Protein content of cultured mouse LM3 mammary adenocarcinoma cells (rows 1–221 of 5761)

LM3 is a hormone-independent cell line derived from a mammary adenocarcinoma that arose spontaneously in a BALB/c mouse. Cells were grown in serum-supplemented medium and treated for 24 hours with either 80 µM hemin or its vehicle. Hemin, the oxidised form of heme, induces heme oxygenase-1, the enzyme that starts heme breakdown. Both conditions are pooled here; whole-cell lysates were separated on a gel and digested before label-free measurement.

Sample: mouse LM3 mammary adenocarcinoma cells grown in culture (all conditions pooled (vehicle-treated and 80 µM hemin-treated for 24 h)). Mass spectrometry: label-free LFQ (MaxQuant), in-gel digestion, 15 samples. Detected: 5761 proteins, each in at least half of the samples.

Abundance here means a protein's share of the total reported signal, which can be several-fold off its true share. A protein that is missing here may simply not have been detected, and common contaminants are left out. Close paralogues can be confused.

  Actg1/Actb Actin, cytoplasmic 2 [P63260]	1.6%
  Ahnak AHNAK nucleoprotein [E9Q616]	1.4%
  Hsp90ab1 Heat shock protein HSP 90-beta [P11499]	1.3%
  Hspa8 Heat shock cognate 71 kDa protein [P63017]	1.2%
  H4c1 Histone H4 [P62806]	1.2%
  Eno1 Alpha-enolase [P17182]	0.95%
  Eef1a1 Elongation factor 1-alpha 1 [P10126]	0.87%
  Pkm Pyruvate kinase PKM [P52480]	0.87%
  Gapdh Glyceraldehyde-3-phosphate dehydrogenase [P16858]	0.8%
  Hspd1 60 kDa heat shock protein, mitochondrial [P63038]	0.79%
  Eef2 Elongation factor 2 [P58252]	0.72%
  Krt8 Keratin, type II cytoskeletal 8 [P11679]	0.72%
  H3c2 Histone H3.2 [P84228]	0.67%
  Pgk1 Phosphoglycerate kinase 1 [P09411]	0.66%
  H2bc4/H2bc9/H2bc14/… Histone H2B type 1-C/E/G [Q6ZWY9]	0.64%
  Fasn Fatty acid synthase [P19096]	0.6%
  Krt18 Keratin, type I cytoskeletal 18 [P05784]	0.58%
  Myh9 Myosin-9 [Q8VDD5]	0.55%
  Krt19 Keratin, type I cytoskeletal 19 [P19001]	0.55%
  Ncl Nucleolin [P09405]	0.54%
  Tuba1b Tubulin alpha-1B chain [P05213]	0.53%
  Hsp90aa1 Heat shock protein HSP 90-alpha [P07901]	0.49%
  Tubb5 Tubulin beta-5 chain [P99024]	0.49%
  Anxa1 Annexin A1 [P10107]	0.49%
  Tkt Transketolase [P40142]	0.48%
  Hspa5 Endoplasmic reticulum chaperone BiP [P20029]	0.47%
  Ldha L-lactate dehydrogenase A chain [P06151]	0.45%
  H1-3 Histone H1.3 [P43277]	0.44%
  Ppia Peptidyl-prolyl cis-trans isomerase A [P17742]	0.43%
  Nme2 Nucleoside diphosphate kinase B [Q01768]	0.43%
  Flnb Filamin-B [Q80X90]	0.41%
  Flna Filamin-A [Q8BTM8]	0.41%
  Lmna Prelamin-A/C [P48678]	0.4%
  Anxa2 Annexin A2 [P07356]	0.4%
  Pdia3 Protein disulfide-isomerase A3 [P27773]	0.39%
  Msn Moesin [P26041]	0.39%
  Hsp90b1 Endoplasmin [P08113]	0.38%
  Hist2h2aa1/H2ac20 Histone H2A type 2-A [Q6GSS7]	0.37%
  Prdx1 Peroxiredoxin-1 [P35700]	0.37%
  Pgam1 Phosphoglycerate mutase 1 [Q9DBJ1]	0.36%
  Iap IgE-binding protein [P03975]	0.36%
  Ywhae 14-3-3 protein epsilon [P62259]	0.36%
  Krt7 Keratin, type II cytoskeletal 7 [Q9DCV7]	0.35%
  Atp5f1b ATP synthase F(1) complex catalytic subunit beta, mitochondrial [P56480]	0.35%
  Anxa3 Annexin A3 [O35639]	0.35%
  Mdh2 Malate dehydrogenase, mitochondrial [P08249]	0.34%
  Hspa9 Stress-70 protein, mitochondrial [P38647]	0.34%
  Aldoa Fructose-bisphosphate aldolase A [P05064]	0.34%
  Atp5f1a ATP synthase F(1) complex subunit alpha, mitochondrial [Q03265]	0.32%
  Npm1 Nucleophosmin [Q61937]	0.32%
  Eef1g Elongation factor 1-gamma [Q9D8N0]	0.32%
  Hnrnpa2b1 Heterogeneous nuclear ribonucleoproteins A2/B1 [O88569]	0.31%
  Tpi1 Triosephosphate isomerase [P17751]	0.31%
  Rpl4 Large ribosomal subunit protein uL4 [Q9D8E6]	0.3%
  Slc25a5 ADP/ATP translocase 2 [P51881]	0.3%
  Dync1h1 Cytoplasmic dynein 1 heavy chain 1 [Q9JHU4]	0.3%
  Cct3 T-complex protein 1 subunit gamma [P80318]	0.29%
  Actn4 Alpha-actinin-4 [P57780]	0.29%
  Mybbp1a Myb-binding protein 1A [Q7TPV4]	0.28%
  Cltc Clathrin heavy chain 1 [Q68FD5]	0.27%
  Ran GTP-binding nuclear protein Ran [P62827]	0.27%
  Ywhaz 14-3-3 protein zeta/delta [P63101]	0.26%
  Calr Calreticulin [P14211]	0.26%
  Anxa5 Annexin A5 [P48036]	0.26%
  Cct2 T-complex protein 1 subunit beta [P80314]	0.26%
  Eif4a1 Eukaryotic initiation factor 4A-I [P60843]	0.25%
  Rpl7 Large ribosomal subunit protein uL30 [P14148]	0.25%
  Got2 Aspartate aminotransferase, mitochondrial [P05202]	0.25%
  Tln1 Talin-1 [P26039]	0.24%
  Rps9 Small ribosomal subunit protein uS4 [Q6ZWN5]	0.24%
  Rps4x Small ribosomal subunit protein eS4 [P62702]	0.24%
  Hnrnpa1 Heterogeneous nuclear ribonucleoprotein A1 [P49312]	0.24%
  Vars1 Valine--tRNA ligase [Q9Z1Q9]	0.24%
  Rpl7a Large ribosomal subunit protein eL8 [P12970]	0.24%
  Vcp Transitional endoplasmic reticulum ATPase [Q01853]	0.23%
  Phgdh D-3-phosphoglycerate dehydrogenase [Q61753]	0.23%
  Uba52 Ubiquitin-ribosomal protein eL40 fusion protein [P62984]	0.23%
  Uba1 Ubiquitin-like modifier-activating enzyme 1 [Q02053]	0.23%
  Stip1 Stress-induced-phosphoprotein 1 [Q60864]	0.23%
  Hnrnpu Heterogeneous nuclear ribonucleoprotein U [Q8VEK3]	0.23%
  Cct8 T-complex protein 1 subunit theta [P42932]	0.23%
  Cct4 T-complex protein 1 subunit delta [P80315]	0.22%
  Eprs1 Bifunctional glutamate/proline--tRNA ligase [Q8CGC7]	0.22%
  P4hb Protein disulfide-isomerase [P09103]	0.22%
  Hnrnpk Heterogeneous nuclear ribonucleoprotein K [P61979]	0.22%
  Rps3 Small ribosomal subunit protein uS3 [P62908]	0.21%
  Cct6a T-complex protein 1 subunit zeta [P80317]	0.21%
  Rpsa Small ribosomal subunit protein uS2 [P14206]	0.21%
  Rps7 Small ribosomal subunit protein eS7 [P62082]	0.2%
  Atic Bifunctional purine biosynthesis protein ATIC [Q9CWJ9]	0.2%
  Hspa4 Heat shock 70 kDa protein 4 [Q61316]	0.19%
  Rps3a Small ribosomal subunit protein eS1 [P97351]	0.19%
  G6pdx Glucose-6-phosphate 1-dehydrogenase X [Q00612]	0.18%
  Kpnb1 Importin subunit beta-1 [P70168]	0.18%
  Hnrnpa3 Heterogeneous nuclear ribonucleoprotein A3 [Q8BG05]	0.18%
  Hmgb1 High mobility group protein B1 [P63158]	0.18%
  Rps18 Small ribosomal subunit protein uS13 [P62270]	0.18%
  Tcp1 T-complex protein 1 subunit alpha [P11983]	0.18%
  Shmt2 Serine hydroxymethyltransferase, mitochondrial [Q9CZN7]	0.18%
  Hnrnpm Heterogeneous nuclear ribonucleoprotein M [Q9D0E1]	0.18%
  Hspe1 10 kDa heat shock protein, mitochondrial [Q64433]	0.18%
  Aldh2 Aldehyde dehydrogenase, mitochondrial [P47738]	0.17%
  Rpl8 Large ribosomal subunit protein uL2 [P62918]	0.17%
  Ptbp1 Polypyrimidine tract-binding protein 1 [P17225]	0.17%
  Cct5 T-complex protein 1 subunit epsilon [P80316]	0.17%
  Sptan1 Spectrin alpha chain, non-erythrocytic 1 [P16546]	0.17%
  Rps19 Small ribosomal subunit protein eS19 [Q9CZX8]	0.17%
  Rpl6 Large ribosomal subunit protein eL6 [P47911]	0.17%
  Acly ATP-citrate synthase [Q91V92]	0.17%
  Rps13 Small ribosomal subunit protein uS15 [P62301]	0.17%
  Hyou1 Hypoxia up-regulated protein 1 [Q9JKR6]	0.17%
  Actn1 Alpha-actinin-1 [Q7TPR4]	0.16%
  Rpl18 Large ribosomal subunit protein eL18 [P35980]	0.16%
  Pfn1 Profilin-1 [P62962]	0.16%
  Cad Multifunctional protein CAD [B2RQC6]	0.16%
  Rps2 Small ribosomal subunit protein uS5 [P25444]	0.16%
  Rpl3 Large ribosomal subunit protein uL3 [P27659]	0.16%
  Pabpc1 Polyadenylate-binding protein 1 [P29341]	0.16%
  Rpl27 Large ribosomal subunit protein eL27 [P61358]	0.15%
  Cfl1 Cofilin-1 [P18760]	0.15%
  Rpl13 Large ribosomal subunit protein eL13 [P47963]	0.15%
  Gpi Glucose-6-phosphate isomerase [P06745]	0.15%
  Cs Citrate synthase, mitochondrial [Q9CZU6]	0.15%
  Rps16 Small ribosomal subunit protein uS9 [P14131]	0.15%
  Anxa6 Annexin [F8WIT2]	0.15%
  Rps8 Small ribosomal subunit protein eS8 [P62242]	0.15%
  Pgd 6-phosphogluconate dehydrogenase, decarboxylating [Q9DCD0]	0.15%
  Pdia6 Protein disulfide-isomerase A6 [Q922R8]	0.15%
  H1-5 Histone H1.5 [P43276]	0.14%
  Plec Plectin [Q9QXS1]	0.14%
  Pebp1 Phosphatidylethanolamine-binding protein 1 [P70296]	0.14%
  Cct7 T-complex protein 1 subunit eta [P80313]	0.14%
  Ganab Neutral alpha-glucosidase AB [Q8BHN3]	0.14%
  Ahcy Adenosylhomocysteinase [P50247]	0.14%
  Actc1/Acta2/Actg2 Actin, alpha cardiac muscle 1 [P68033]	0.14%
  Myh10 Myosin-10 [Q61879]	0.14%
  Prdx6 Peroxiredoxin-6 [O08709]	0.14%
  Rplp0 Large ribosomal subunit protein uL10 [P14869]	0.14%
  Ddx5 Probable ATP-dependent RNA helicase DDX5 [Q61656]	0.13%
  Lmnb1 Lamin-B1 [P14733]	0.13%
  Akr1b1 Aldo-keto reductase family 1 member B1 [P45376]	0.13%
  Ddx3x/D1Pas1 ATP-dependent RNA helicase DDX3X [Q62167]	0.13%
  Rpl15 Large ribosomal subunit protein eL15 [Q9CZM2]	0.13%
  Set Protein SET [Q9EQU5]	0.13%
  Rps11 Small ribosomal subunit protein uS17 [P62281]	0.13%
  S100a6 Protein S100-A6 [P14069]	0.13%
  Rpl23a Large ribosomal subunit protein uL23 [P62751]	0.13%
  Arhgdia Rho GDP-dissociation inhibitor 1 [Q99PT1]	0.13%
  Gdi2 Rab GDP dissociation inhibitor beta [Q61598]	0.13%
  Eif5a Eukaryotic translation initiation factor 5A-1 [P63242]	0.13%
  Slc3a2 Amino acid transporter heavy chain SLC3A2 [P10852]	0.13%
  Eif3a Eukaryotic translation initiation factor 3 subunit A [P23116]	0.12%
  Tagln2 Transgelin-2 [Q9WVA4]	0.12%
  Phb2 Prohibitin-2 [O35129]	0.12%
  Rpl10/Rpl10l Large ribosomal subunit protein uL16 [Q6ZWV3]	0.12%
  Aco2 Aconitate hydratase, mitochondrial [Q99KI0]	0.12%
  Hist1h2af/H2ac15/H2ac25/… Histone H2A type 1-F [Q8CGP5]	0.12%
  Rpl5 Large ribosomal subunit protein uL18 [P47962]	0.12%
  Tpm1 Tropomyosin 1, alpha [E9Q450]	0.12%
  Vcl Vinculin [Q64727]	0.12%
  Gsn Gelsolin [P13020]	0.12%
  Iqgap1 Ras GTPase-activating-like protein IQGAP1 [Q9JKF1]	0.12%
  Prdx2 Peroxiredoxin-2 [Q61171]	0.12%
  Hnrnpl Heterogeneous nuclear ribonucleoprotein L [G5E924]	0.12%
  Psat1 Phosphoserine aminotransferase [Q99K85]	0.12%
  Vdac1 Non-selective voltage-gated ion channel VDAC1 [Q60932]	0.11%
  Canx Calnexin [P35564]	0.11%
  Rack1 Small ribosomal subunit protein RACK1 [P68040]	0.11%
  Lrpprc Leucine-rich PPR motif-containing protein, mitochondrial [Q6PB66]	0.11%
  Txn Thioredoxin [P10639]	0.11%
  Wdr1 WD repeat-containing protein 1 [O88342]	0.11%
  Eif4g1 Eukaryotic translation initiation factor 4 gamma 1 [Q6NZJ6]	0.11%
  Hnrnpf Heterogeneous nuclear ribonucleoprotein F [Q9Z2X1]	0.11%
  Lgals1 Galectin-1 [P16045]	0.11%
  Pdia4 Protein disulfide-isomerase A4 [P08003]	0.11%
  Lars1 Leucine--tRNA ligase, cytoplasmic [Q8BMJ2]	0.11%
  Mthfd1 C-1-tetrahydrofolate synthase, cytoplasmic [Q922D8]	0.11%
  Gcn1 Stalled ribosome sensor GCN1 [E9PVA8]	0.11%
  Rpl10a Large ribosomal subunit protein uL1 [P53026]	0.11%
  Aldh3a1 Aldehyde dehydrogenase, dimeric NADP-preferring [P47739]	0.11%
  Gstp1 Glutathione S-transferase P 1 [P19157]	0.11%
  Phb1 Prohibitin 1 [P67778]	0.1%
  Rps14 Small ribosomal subunit protein uS11 [P62264]	0.1%
  Myof Myoferlin [Q69ZN7]	0.1%
  Gars1 Glycine--tRNA ligase [Q9CZD3]	0.1%
  Mif Macrophage migration inhibitory factor [P34884]	0.1%
  Snd1 Staphylococcal nuclease domain-containing protein 1 [Q78PY7]	0.1%
  Sptbn1 Spectrin beta chain, non-erythrocytic 1 [Q62261]	0.1%
  Serbp1 SERPINE1 mRNA-binding protein 1 [Q9CY58]	0.1%
  Slc25a4 ADP/ATP translocase 1 [P48962]	0.1%
  Dhx9 ATP-dependent RNA helicase A [O70133]	0.1%
  Eef1d Elongation factor 1-delta [P57776]	0.1%
  Slc25a3 Solute carrier family 25 member 3 [Q8VEM8]	0.1%
  Pa2g4 Proliferation-associated protein 2G4 [P50580]	0.1%
  Cse1l Exportin-2 [Q9ERK4]	0.1%
  Sod1 Superoxide dismutase [Cu-Zn] [P08228]	0.1%
  Ppid Peptidyl-prolyl cis-trans isomerase D [Q9CR16]	0.1%
  Sfpq Splicing factor, proline- and glutamine-rich [Q8VIJ6]	0.1%
  Psmd2 26S proteasome non-ATPase regulatory subunit 2 [Q8VDM4]	0.099%
  H1-1 Histone H1.1 [P43275]	0.099%
  Gart Trifunctional purine biosynthetic protein adenosine-3 [Q64737]	0.098%
  Sars1 Serine--tRNA ligase, cytoplasmic [P26638]	0.098%
  Hnrnpab Heterogeneous nuclear ribonucleoprotein A/B [Q99020]	0.098%
  Cacybp Calcyclin-binding protein [Q9CXW3]	0.098%
  Rps6 Small ribosomal subunit protein eS6 [P62754]	0.098%
  Ddx21 Nucleolar RNA helicase 2 [Q9JIK5]	0.097%
  Rpl19 Large ribosomal subunit protein eL19 [P84099]	0.097%
  Syncrip Heterogeneous nuclear ribonucleoprotein Q [Q7TMK9]	0.094%
  Immt MICOS complex subunit Mic60 [Q8CAQ8]	0.093%
  Rpl31 Large ribosomal subunit protein eL31 [P62900]	0.093%
  Dbi Acyl-CoA-binding protein [P31786]	0.092%
  Lgals3 Galectin-3 [P16110]	0.091%
  Atp1a1 Sodium/potassium-transporting ATPase subunit alpha-1 [Q8VDN2]	0.09%
  Ppp2r1a Serine/threonine-protein phosphatase 2A 65 kDa regulatory subunit A alpha isoform [Q76MZ3]	0.089%
  Ppa1 Inorganic pyrophosphatase [Q9D819]	0.089%
  Tubb4b Tubulin beta-4B chain [P68372]	0.088%
  Rps23 Small ribosomal subunit protein uS12 [P62267]	0.088%
  Ywhag 14-3-3 protein gamma [P61982]	0.088%
  Eif2s3x/Eif2s3y Eukaryotic translation initiation factor 2 subunit 3, X-linked [Q9Z0N1]	0.088%
  Rars1 Arginine--tRNA ligase, cytoplasmic [Q9D0I9]	0.087%
  Iars1 Isoleucine--tRNA ligase, cytoplasmic [Q8BU30]	0.086%

Cytoplasmic actin, AHNAK, heat shock chaperones, histones and glycolytic enzymes such as enolase, pyruvate kinase and GAPDH lead the list, as expected for a proliferating cultured line. Keratins 8, 18, 19 and 7 also rank high, in keeping with the simple epithelial origin of this carcinoma. IgE-binding protein is the Gag product of endogenous intracisternal A-particle retroelements, which are often strongly expressed in mouse tumour cells. The replicates are repeated cultures of this single cell line from two independent experiments, not samples from separate animals.